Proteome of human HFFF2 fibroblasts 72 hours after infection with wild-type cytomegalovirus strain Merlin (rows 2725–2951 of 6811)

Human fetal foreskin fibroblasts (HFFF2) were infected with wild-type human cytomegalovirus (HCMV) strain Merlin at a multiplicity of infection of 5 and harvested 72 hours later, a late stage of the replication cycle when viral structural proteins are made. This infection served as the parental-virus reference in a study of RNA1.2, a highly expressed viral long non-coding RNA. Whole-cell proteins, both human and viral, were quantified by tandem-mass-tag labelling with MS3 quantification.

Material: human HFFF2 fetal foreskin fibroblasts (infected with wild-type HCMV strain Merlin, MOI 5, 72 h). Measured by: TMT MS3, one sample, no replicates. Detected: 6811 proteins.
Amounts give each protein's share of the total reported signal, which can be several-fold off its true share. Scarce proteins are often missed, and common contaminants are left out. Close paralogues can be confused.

{"Gene name": "NDUFAF1", "Organism": "Homo sapiens", "Abundance (ppm)": 87}
{"Gene name": "C1QBP", "Organism": "Homo sapiens", "Abundance (ppm)": 87}
{"Gene name": "RBBP7", "Organism": "Homo sapiens", "Abundance (ppm)": 87}
{"Gene name": "ATP6V0D1", "Organism": "Homo sapiens", "Abundance (ppm)": 87}
{"Gene name": "gM", "Organism": "Human cytomegalovirus", "Abundance (ppm)": 87}
{"Gene name": "NEFM", "Organism": "Homo sapiens", "Abundance (ppm)": 87}
{"Gene name": "FAHD1", "Organism": "Homo sapiens", "Abundance (ppm)": 87}
{"Gene name": "PRKRA", "Organism": "Homo sapiens", "Abundance (ppm)": 87}
{"Gene name": "ERBIN", "Organism": "Homo sapiens", "Abundance (ppm)": 87}
{"Gene name": "GLMN", "Organism": "Homo sapiens", "Abundance (ppm)": 87}
{"Gene name": "RIOK2", "Organism": "Homo sapiens", "Abundance (ppm)": 87}
{"Gene name": "MAP2K7", "Organism": "Homo sapiens", "Abundance (ppm)": 87}
{"Gene name": "MGAT2", "Organism": "Homo sapiens", "Abundance (ppm)": 87}
{"Gene name": "URB1", "Organism": "Homo sapiens", "Abundance (ppm)": 87}
{"Gene name": "LAMP1", "Organism": "Homo sapiens", "Abundance (ppm)": 87}
{"Gene name": "KIF13A", "Organism": "Homo sapiens", "Abundance (ppm)": 87}
{"Gene name": "PBK", "Organism": "Homo sapiens", "Abundance (ppm)": 87}
{"Gene name": "WASH3P", "Organism": "Homo sapiens", "Abundance (ppm)": 87}
{"Gene name": "KCTD10", "Organism": "Homo sapiens", "Abundance (ppm)": 86}
{"Gene name": "MED1", "Organism": "Homo sapiens", "Abundance (ppm)": 86}
{"Gene name": "BAIAP2", "Organism": "Homo sapiens", "Abundance (ppm)": 86}
{"Gene name": "RABGGTB", "Organism": "Homo sapiens", "Abundance (ppm)": 86}
{"Gene name": "KPNA5", "Organism": "Homo sapiens", "Abundance (ppm)": 86}
{"Gene name": "NCAPG", "Organism": "Homo sapiens", "Abundance (ppm)": 86}
{"Gene name": "ZYG11B", "Organism": "Homo sapiens", "Abundance (ppm)": 86}
{"Gene name": "CAMSAP1", "Organism": "Homo sapiens", "Abundance (ppm)": 86}
{"Gene name": "PLS1", "Organism": "Homo sapiens", "Abundance (ppm)": 86}
{"Gene name": "NCAPD3", "Organism": "Homo sapiens", "Abundance (ppm)": 86}
{"Gene name": "MRPS5", "Organism": "Homo sapiens", "Abundance (ppm)": 86}
{"Gene name": "TRAPPC11", "Organism": "Homo sapiens", "Abundance (ppm)": 86}
{"Gene name": "UBE2V2", "Organism": "Homo sapiens", "Abundance (ppm)": 86}
{"Gene name": "CHM", "Organism": "Homo sapiens", "Abundance (ppm)": 86}
{"Gene name": "RPUSD2", "Organism": "Homo sapiens", "Abundance (ppm)": 86}
{"Gene name": "CISD2", "Organism": "Homo sapiens", "Abundance (ppm)": 86}
{"Gene name": "ARHGEF17", "Organism": "Homo sapiens", "Abundance (ppm)": 86}
{"Gene name": "RHOA", "Organism": "Homo sapiens", "Abundance (ppm)": 86}
{"Gene name": "TBC1D5", "Organism": "Homo sapiens", "Abundance (ppm)": 86}
{"Gene name": "LEMD2", "Organism": "Homo sapiens", "Abundance (ppm)": 85}
{"Gene name": "ACY1", "Organism": "Homo sapiens", "Abundance (ppm)": 85}
{"Gene name": "PAIP1", "Organism": "Homo sapiens", "Abundance (ppm)": 85}
{"Gene name": "TBCC", "Organism": "Homo sapiens", "Abundance (ppm)": 85}
{"Gene name": "EML2", "Organism": "Homo sapiens", "Abundance (ppm)": 85}
{"Gene name": "ACADS", "Organism": "Homo sapiens", "Abundance (ppm)": 85}
{"Gene name": "BCR", "Organism": "Homo sapiens", "Abundance (ppm)": 85}
{"Gene name": "NFXL1", "Organism": "Homo sapiens", "Abundance (ppm)": 85}
{"Gene name": "CRIP2", "Organism": "Homo sapiens", "Abundance (ppm)": 85}
{"Gene name": "POLR2C", "Organism": "Homo sapiens", "Abundance (ppm)": 85}
{"Gene name": "IMPA1", "Organism": "Homo sapiens", "Abundance (ppm)": 85}
{"Gene name": "RRP1", "Organism": "Homo sapiens", "Abundance (ppm)": 85}
{"Gene name": "LAMP2", "Organism": "Homo sapiens", "Abundance (ppm)": 85}
{"Gene name": "NT5C3A", "Organism": "Homo sapiens", "Abundance (ppm)": 85}
{"Gene name": "OAS2", "Organism": "Homo sapiens", "Abundance (ppm)": 85}
{"Gene name": "PCYT2", "Organism": "Homo sapiens", "Abundance (ppm)": 85}
{"Gene name": "FARP1", "Organism": "Homo sapiens", "Abundance (ppm)": 85}
{"Gene name": "KPNA4", "Organism": "Homo sapiens", "Abundance (ppm)": 85}
{"Gene name": "CACTIN", "Organism": "Homo sapiens", "Abundance (ppm)": 85}
{"Gene name": "SLC35B2", "Organism": "Homo sapiens", "Abundance (ppm)": 85}
{"Gene name": "LRCH1", "Organism": "Homo sapiens", "Abundance (ppm)": 85}
{"Gene name": "DCAF1", "Organism": "Homo sapiens", "Abundance (ppm)": 85}
{"Gene name": "SHPK", "Organism": "Homo sapiens", "Abundance (ppm)": 85}
{"Gene name": "PFKFB2", "Organism": "Homo sapiens", "Abundance (ppm)": 85}
{"Gene name": "EGFR", "Organism": "Homo sapiens", "Abundance (ppm)": 85}
{"Gene name": "TSPYL5", "Organism": "Homo sapiens", "Abundance (ppm)": 85}
{"Gene name": "MALT1", "Organism": "Homo sapiens", "Abundance (ppm)": 85}
{"Gene name": "PDXK", "Organism": "Homo sapiens", "Abundance (ppm)": 84}
{"Gene name": "VPS33B", "Organism": "Homo sapiens", "Abundance (ppm)": 84}
{"Gene name": "ZBTB10", "Organism": "Homo sapiens", "Abundance (ppm)": 84}
{"Gene name": "CDK12", "Organism": "Homo sapiens", "Abundance (ppm)": 84}
{"Gene name": "RPLP1", "Organism": "Homo sapiens", "Abundance (ppm)": 84}
{"Gene name": "TBC1D13", "Organism": "Homo sapiens", "Abundance (ppm)": 84}
{"Gene name": "MPST", "Organism": "Homo sapiens", "Abundance (ppm)": 84}
{"Gene name": "EFHD1", "Organism": "Homo sapiens", "Abundance (ppm)": 84}
{"Gene name": "DNPEP", "Organism": "Homo sapiens", "Abundance (ppm)": 84}
{"Gene name": "UFC1", "Organism": "Homo sapiens", "Abundance (ppm)": 84}
{"Gene name": "LSS", "Organism": "Homo sapiens", "Abundance (ppm)": 84}
{"Gene name": "ANP32B", "Organism": "Homo sapiens", "Abundance (ppm)": 84}
{"Gene name": "ORC2", "Organism": "Homo sapiens", "Abundance (ppm)": 84}
{"Gene name": "NHERF2", "Organism": "Homo sapiens", "Abundance (ppm)": 84}
{"Gene name": "TRIM27", "Organism": "Homo sapiens", "Abundance (ppm)": 84}
{"Gene name": "ASH2L", "Organism": "Homo sapiens", "Abundance (ppm)": 84}
{"Gene name": "SLC27A4", "Organism": "Homo sapiens", "Abundance (ppm)": 84}
{"Gene name": "SRGAP2", "Organism": "Homo sapiens", "Abundance (ppm)": 84}
{"Gene name": "ATG7", "Organism": "Homo sapiens", "Abundance (ppm)": 84}
{"Gene name": "RRAS", "Organism": "Homo sapiens", "Abundance (ppm)": 84}
{"Gene name": "CHUK", "Organism": "Homo sapiens", "Abundance (ppm)": 84}
{"Gene name": "WDR12", "Organism": "Homo sapiens", "Abundance (ppm)": 84}
{"Gene name": "STOM", "Organism": "Homo sapiens", "Abundance (ppm)": 84}
{"Gene name": "CCS", "Organism": "Homo sapiens", "Abundance (ppm)": 84}
{"Gene name": "AAR2", "Organism": "Homo sapiens", "Abundance (ppm)": 84}
{"Gene name": "TRMT1L", "Organism": "Homo sapiens", "Abundance (ppm)": 84}
{"Gene name": "PPT1", "Organism": "Homo sapiens", "Abundance (ppm)": 84}
{"Gene name": "MCU", "Organism": "Homo sapiens", "Abundance (ppm)": 84}
{"Gene name": "PPP1R12C", "Organism": "Homo sapiens", "Abundance (ppm)": 84}
{"Gene name": "NAA50", "Organism": "Homo sapiens", "Abundance (ppm)": 84}
{"Gene name": "MIF", "Organism": "Homo sapiens", "Abundance (ppm)": 84}
{"Gene name": "MRPS28", "Organism": "Homo sapiens", "Abundance (ppm)": 84}
{"Gene name": "SMARCD3", "Organism": "Homo sapiens", "Abundance (ppm)": 83}
{"Gene name": "ACAT2", "Organism": "Homo sapiens", "Abundance (ppm)": 83}
{"Gene name": "GTF2E1", "Organism": "Homo sapiens", "Abundance (ppm)": 83}
{"Gene name": "PPP1CB", "Organism": "Homo sapiens", "Abundance (ppm)": 83}
{"Gene name": "RFTN1", "Organism": "Homo sapiens", "Abundance (ppm)": 83}
{"Gene name": "CEP55", "Organism": "Homo sapiens", "Abundance (ppm)": 83}
{"Gene name": "NUSAP1", "Organism": "Homo sapiens", "Abundance (ppm)": 83}
{"Gene name": "EIF2B2", "Organism": "Homo sapiens", "Abundance (ppm)": 83}
{"Gene name": "RAD21", "Organism": "Homo sapiens", "Abundance (ppm)": 83}
{"Gene name": "STX5", "Organism": "Homo sapiens", "Abundance (ppm)": 83}
{"Gene name": "RRP15", "Organism": "Homo sapiens", "Abundance (ppm)": 83}
{"Gene name": "HOOK2", "Organism": "Homo sapiens", "Abundance (ppm)": 83}
{"Gene name": "BCL10", "Organism": "Homo sapiens", "Abundance (ppm)": 83}
{"Gene name": "ZC3H13", "Organism": "Homo sapiens", "Abundance (ppm)": 83}
{"Gene name": "NOP16", "Organism": "Homo sapiens", "Abundance (ppm)": 83}
{"Gene name": "SHFL", "Organism": "Homo sapiens", "Abundance (ppm)": 83}
{"Gene name": "PEA15", "Organism": "Homo sapiens", "Abundance (ppm)": 83}
{"Gene name": "CD46", "Organism": "Homo sapiens", "Abundance (ppm)": 83}
{"Gene name": "GPKOW", "Organism": "Homo sapiens", "Abundance (ppm)": 83}
{"Gene name": "ITGB3", "Organism": "Homo sapiens", "Abundance (ppm)": 83}
{"Gene name": "HNRNPA0", "Organism": "Homo sapiens", "Abundance (ppm)": 83}
{"Gene name": "B2M", "Organism": "Homo sapiens", "Abundance (ppm)": 83}
{"Gene name": "POLB", "Organism": "Homo sapiens", "Abundance (ppm)": 83}
{"Gene name": "HNRNPH2", "Organism": "Homo sapiens", "Abundance (ppm)": 83}
{"Gene name": "H1-5", "Organism": "Homo sapiens", "Abundance (ppm)": 83}
{"Gene name": "MSTO1", "Organism": "Homo sapiens", "Abundance (ppm)": 83}
{"Gene name": "SMARCA1", "Organism": "Homo sapiens", "Abundance (ppm)": 82}
{"Gene name": "STAMBP", "Organism": "Homo sapiens", "Abundance (ppm)": 82}
{"Gene name": "TBK1", "Organism": "Homo sapiens", "Abundance (ppm)": 82}
{"Gene name": "RFC2", "Organism": "Homo sapiens", "Abundance (ppm)": 82}
{"Gene name": "VRK2", "Organism": "Homo sapiens", "Abundance (ppm)": 82}
{"Gene name": "STX12", "Organism": "Homo sapiens", "Abundance (ppm)": 82}
{"Gene name": "MICALL1", "Organism": "Homo sapiens", "Abundance (ppm)": 82}
{"Gene name": "POLR3A", "Organism": "Homo sapiens", "Abundance (ppm)": 82}
{"Gene name": "TUBGCP4", "Organism": "Homo sapiens", "Abundance (ppm)": 82}
{"Gene name": "VPS26C", "Organism": "Homo sapiens", "Abundance (ppm)": 82}
{"Gene name": "SAMD9", "Organism": "Homo sapiens", "Abundance (ppm)": 82}
{"Gene name": "HDGFL3", "Organism": "Homo sapiens", "Abundance (ppm)": 82}
{"Gene name": "PDE12", "Organism": "Homo sapiens", "Abundance (ppm)": 82}
{"Gene name": "ZRANB2", "Organism": "Homo sapiens", "Abundance (ppm)": 82}
{"Gene name": "CNOT6L", "Organism": "Homo sapiens", "Abundance (ppm)": 82}
{"Gene name": "TUBB4B", "Organism": "Homo sapiens", "Abundance (ppm)": 82}
{"Gene name": "ITGA11", "Organism": "Homo sapiens", "Abundance (ppm)": 82}
{"Gene name": "ABCB7", "Organism": "Homo sapiens", "Abundance (ppm)": 82}
{"Gene name": "ARMCX1", "Organism": "Homo sapiens", "Abundance (ppm)": 81}
{"Gene name": "NEU1", "Organism": "Homo sapiens", "Abundance (ppm)": 81}
{"Gene name": "CLSPN", "Organism": "Homo sapiens", "Abundance (ppm)": 81}
{"Gene name": "CELF2", "Organism": "Homo sapiens", "Abundance (ppm)": 81}
{"Gene name": "CLEC16A", "Organism": "Homo sapiens", "Abundance (ppm)": 81}
{"Gene name": "POLD1", "Organism": "Homo sapiens", "Abundance (ppm)": 81}
{"Gene name": "THOC6", "Organism": "Homo sapiens", "Abundance (ppm)": 81}
{"Gene name": "NDUFA2", "Organism": "Homo sapiens", "Abundance (ppm)": 81}
{"Gene name": "CCDC50", "Organism": "Homo sapiens", "Abundance (ppm)": 81}
{"Gene name": "CSTF2T", "Organism": "Homo sapiens", "Abundance (ppm)": 81}
{"Gene name": "UL119/UL118", "Organism": "Human cytomegalovirus", "Abundance (ppm)": 81}
{"Gene name": "RIPK2", "Organism": "Homo sapiens", "Abundance (ppm)": 81}
{"Gene name": "PPFIA1", "Organism": "Homo sapiens", "Abundance (ppm)": 81}
{"Gene name": "ARG2", "Organism": "Homo sapiens", "Abundance (ppm)": 81}
{"Gene name": "MRPL40", "Organism": "Homo sapiens", "Abundance (ppm)": 81}
{"Gene name": "PTRH2", "Organism": "Homo sapiens", "Abundance (ppm)": 81}
{"Gene name": "PARP9", "Organism": "Homo sapiens", "Abundance (ppm)": 81}
{"Gene name": "NDUFS3", "Organism": "Homo sapiens", "Abundance (ppm)": 81}
{"Gene name": "DHX8", "Organism": "Homo sapiens", "Abundance (ppm)": 81}
{"Gene name": "SLC2A3", "Organism": "Homo sapiens", "Abundance (ppm)": 81}
{"Gene name": "WIPF2", "Organism": "Homo sapiens", "Abundance (ppm)": 81}
{"Gene name": "ALG2", "Organism": "Homo sapiens", "Abundance (ppm)": 81}
{"Gene name": "PRPSAP1", "Organism": "Homo sapiens", "Abundance (ppm)": 81}
{"Gene name": "FBXO30", "Organism": "Homo sapiens", "Abundance (ppm)": 80}
{"Gene name": "ABHD12", "Organism": "Homo sapiens", "Abundance (ppm)": 80}
{"Gene name": "TPST1", "Organism": "Homo sapiens", "Abundance (ppm)": 80}
{"Gene name": "PPM1B", "Organism": "Homo sapiens", "Abundance (ppm)": 80}
{"Gene name": "ARHGEF18", "Organism": "Homo sapiens", "Abundance (ppm)": 80}
{"Gene name": "MRPL49", "Organism": "Homo sapiens", "Abundance (ppm)": 80}
{"Gene name": "SEC61B", "Organism": "Homo sapiens", "Abundance (ppm)": 80}
{"Gene name": "WDFY1", "Organism": "Homo sapiens", "Abundance (ppm)": 80}
{"Gene name": "ACAA1", "Organism": "Homo sapiens", "Abundance (ppm)": 80}
{"Gene name": "GUSB", "Organism": "Homo sapiens", "Abundance (ppm)": 80}
{"Gene name": "PDSS2", "Organism": "Homo sapiens", "Abundance (ppm)": 80}
{"Gene name": "TMEM245", "Organism": "Homo sapiens", "Abundance (ppm)": 80}
{"Gene name": "ZMYM2", "Organism": "Homo sapiens", "Abundance (ppm)": 80}
{"Gene name": "C17orf75", "Organism": "Homo sapiens", "Abundance (ppm)": 80}
{"Gene name": "ATG2B", "Organism": "Homo sapiens", "Abundance (ppm)": 80}
{"Gene name": "YTHDF1", "Organism": "Homo sapiens", "Abundance (ppm)": 80}
{"Gene name": "CD151", "Organism": "Homo sapiens", "Abundance (ppm)": 80}
{"Gene name": "NDUFS2", "Organism": "Homo sapiens", "Abundance (ppm)": 80}
{"Gene name": "SLC9A1", "Organism": "Homo sapiens", "Abundance (ppm)": 80}
{"Gene name": "KTI12", "Organism": "Homo sapiens", "Abundance (ppm)": 80}
{"Gene name": "RNF214", "Organism": "Homo sapiens", "Abundance (ppm)": 80}
{"Gene name": "ERCC6L", "Organism": "Homo sapiens", "Abundance (ppm)": 80}
{"Gene name": "UCHL3", "Organism": "Homo sapiens", "Abundance (ppm)": 80}
{"Gene name": "H2AZ1", "Organism": "Homo sapiens", "Abundance (ppm)": 80}
{"Gene name": "SRR", "Organism": "Homo sapiens", "Abundance (ppm)": 80}
{"Gene name": "NDUFA12", "Organism": "Homo sapiens", "Abundance (ppm)": 79}
{"Gene name": "CWC15", "Organism": "Homo sapiens", "Abundance (ppm)": 79}
{"Gene name": "CAMK1D", "Organism": "Homo sapiens", "Abundance (ppm)": 79}
{"Gene name": "ALDH6A1", "Organism": "Homo sapiens", "Abundance (ppm)": 79}
{"Gene name": "THOC3", "Organism": "Homo sapiens", "Abundance (ppm)": 79}
{"Gene name": "MRRF", "Organism": "Homo sapiens", "Abundance (ppm)": 79}
{"Gene name": "DCPS", "Organism": "Homo sapiens", "Abundance (ppm)": 79}
{"Gene name": "CHD8", "Organism": "Homo sapiens", "Abundance (ppm)": 79}
{"Gene name": "MYO10", "Organism": "Homo sapiens", "Abundance (ppm)": 79}
{"Gene name": "SIRT1", "Organism": "Homo sapiens", "Abundance (ppm)": 79}
{"Gene name": "LAMA4", "Organism": "Homo sapiens", "Abundance (ppm)": 79}
{"Gene name": "SSR3", "Organism": "Homo sapiens", "Abundance (ppm)": 79}
{"Gene name": "MAP3K20", "Organism": "Homo sapiens", "Abundance (ppm)": 79}
{"Gene name": "COIL", "Organism": "Homo sapiens", "Abundance (ppm)": 79}
{"Gene name": "SNX8", "Organism": "Homo sapiens", "Abundance (ppm)": 79}
{"Gene name": "IVNS1ABP", "Organism": "Homo sapiens", "Abundance (ppm)": 79}
{"Gene name": "RUFY2", "Organism": "Homo sapiens", "Abundance (ppm)": 79}
{"Gene name": "SFXN3", "Organism": "Homo sapiens", "Abundance (ppm)": 79}
{"Gene name": "EXT2", "Organism": "Homo sapiens", "Abundance (ppm)": 79}
{"Gene name": "ATP5ME", "Organism": "Homo sapiens", "Abundance (ppm)": 79}
{"Gene name": "KDM3B", "Organism": "Homo sapiens", "Abundance (ppm)": 79}
{"Gene name": "PIK3C3", "Organism": "Homo sapiens", "Abundance (ppm)": 79}
{"Gene name": "EXOSC1", "Organism": "Homo sapiens", "Abundance (ppm)": 79}
{"Gene name": "FMNL3", "Organism": "Homo sapiens", "Abundance (ppm)": 78}
{"Gene name": "KIAA1143", "Organism": "Homo sapiens", "Abundance (ppm)": 78}
{"Gene name": "SPAG7", "Organism": "Homo sapiens", "Abundance (ppm)": 78}
{"Gene name": "RPF2", "Organism": "Homo sapiens", "Abundance (ppm)": 78}
{"Gene name": "SLC7A5", "Organism": "Homo sapiens", "Abundance (ppm)": 78}
{"Gene name": "APPBP2", "Organism": "Homo sapiens", "Abundance (ppm)": 78}
{"Gene name": "EMC3", "Organism": "Homo sapiens", "Abundance (ppm)": 78}
{"Gene name": "RAB5A", "Organism": "Homo sapiens", "Abundance (ppm)": 78}
{"Gene name": "PREB", "Organism": "Homo sapiens", "Abundance (ppm)": 78}
{"Gene name": "RBM19", "Organism": "Homo sapiens", "Abundance (ppm)": 78}
{"Gene name": "MTIF3", "Organism": "Homo sapiens", "Abundance (ppm)": 78}
{"Gene name": "PIK3CA", "Organism": "Homo sapiens", "Abundance (ppm)": 78}
{"Gene name": "TTI1", "Organism": "Homo sapiens", "Abundance (ppm)": 78}
{"Gene name": "TRMT5", "Organism": "Homo sapiens", "Abundance (ppm)": 78}
{"Gene name": "PIN4", "Organism": "Homo sapiens", "Abundance (ppm)": 78}
{"Gene name": "ERGIC3", "Organism": "Homo sapiens", "Abundance (ppm)": 78}